**At2g37230, Large ribosomal subunit protein mL102 (rPPR5), Arabidopsis thaliana [Q9ZUU3]**

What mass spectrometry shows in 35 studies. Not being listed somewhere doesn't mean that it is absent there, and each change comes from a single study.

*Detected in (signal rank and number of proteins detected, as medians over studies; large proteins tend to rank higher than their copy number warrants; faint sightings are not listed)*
cell suspension culture	no. 1000 of 4800 (1 study)
mature pollen	no. 920 of 3700 (1 study)
embryo	no. 880 of 1900 (1 study)
root	no. 1700 of 6600 (5 studies, 690 to 2900)
cultured cells	no. 1800 of 5100 (2 studies, 1000 to 2500)
seedling	no. 2100 of 4900 (9 studies, middle half 1900 to 2700)
leaf	no. 2500 of 4300 (1 study)
shoot	no. 3000 of 6000 (3 studies, 1100 to 3200)
whole plant	no. 2800 of 4800 (4 studies, 2200 to 2800)
seed	no. 4800 of 7800 (1 study)

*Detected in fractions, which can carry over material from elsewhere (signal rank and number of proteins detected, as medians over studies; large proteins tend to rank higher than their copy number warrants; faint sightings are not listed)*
cultured cells, clathrin-coated vesicles	no. 490 of 3400 (1 study)
seed, monosomes	no. 850 of 6300 (1 study)
cell suspension culture, soluble fraction	no. 1100 of 6000 (1 study)
inflorescence, nuclei-enriched extract	no. 930 of 3200 (1 study)

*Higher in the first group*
leaves of mature rosette of Arabidopsis thaliana; ciaf1-1 mutant vs wild type Col-0: 1.4× (n=2)
8-day-old dark-grown seedlings of Arabidopsis thaliana; lon1-1 mutant vs wild type Col-0: 2.1× (n=3)
shoots of Arabidopsis thaliana seedlings; 48 h phosphate resupply vs continued phosphate starvation: 1.8× (n=4)
Arabidopsis thaliana plants; carbon starvation vs control with carbon, in atg5 knockout: 2.1× (n=4)
Arabidopsis thaliana plants; carbon starvation vs control with carbon, in atg7 knockout: 2× (n=4)

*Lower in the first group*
seeds of Arabidopsis thaliana accession Cvi-0 vs seeds of Arabidopsis thaliana accession Col-0; Cvi-0 vs Col-0, imbibed seeds, monosomal fraction: 4.4× (n=3)
seeds of Arabidopsis thaliana accession Cvi-0 vs seeds of Arabidopsis thaliana accession Col-0; Cvi-0 vs Col-0, imbibed seeds, polysomal fraction: 2.4× (n=3)
3-day-old Arabidopsis thaliana seedlings; bpg2-2 mutant vs wild type: 1.5× (n=3)
3-day-old Arabidopsis thaliana seedlings; heterozygous uS10c deletion vs wild type: 1.6× (n=3)

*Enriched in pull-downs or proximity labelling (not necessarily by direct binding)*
mitochondria from flower buds of Arabidopsis thaliana expressing the IMTACT construct; IMTACT affinity-purified vs crude mitochondrial fraction, flower buds: 1.8× (n=4)
anti-GFP pull-downs from nuclear extracts of induced inflorescences of Arabidopsis thaliana pSPL:SPL-GFP pAP1:AP1-GR ap1 cal plants at 9 days after induction vs nuclear extracts of induced inflorescences of Arabidopsis thaliana pSPL:SPL-GFP pAP1:AP1-GR ap1 cal plants at 9 days after induction; SPL-GFP anti-GFP pull-down vs input: 16× (n=4)
oligo(dT) RNA interactome capture pull-downs from leaves of mature Arabidopsis thaliana Col-0 plants; UV crosslinked vs non-crosslinked oligo(dT) capture: 8.2× (n=4)
anti-HA pull-downs from mitochondria purified from Arabidopsis thaliana; mtIF3-HA pull-down vs wild-type control pull-down: 3.6× (n=2)
mRACE affinity purifications from seedlings of Arabidopsis thaliana; mRACE pull-down of MTF-labelled mitochondria vs wild-type negative control, seedlings: 4.2× (n=4)